Dmel\CG10011 – Uncharacterized protein, Drosophila melanogaster [Q9VAU5]

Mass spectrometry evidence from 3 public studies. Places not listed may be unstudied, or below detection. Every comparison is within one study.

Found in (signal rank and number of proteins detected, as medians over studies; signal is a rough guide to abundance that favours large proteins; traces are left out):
* prepupa  rank 4200 of 6900 (1 study)

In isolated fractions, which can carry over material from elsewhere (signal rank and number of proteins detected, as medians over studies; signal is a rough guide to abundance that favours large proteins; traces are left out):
* S2 cells, lipid droplets  rank 740 of 4100 (1 study)

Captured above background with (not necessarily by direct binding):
* MIM-Emerald pull-down vs yw control pull-down — anti-GFP pull-downs from salivary glands of third instar Drosophila melanogaster larvae — quantified only in MIM-Emerald (n=4)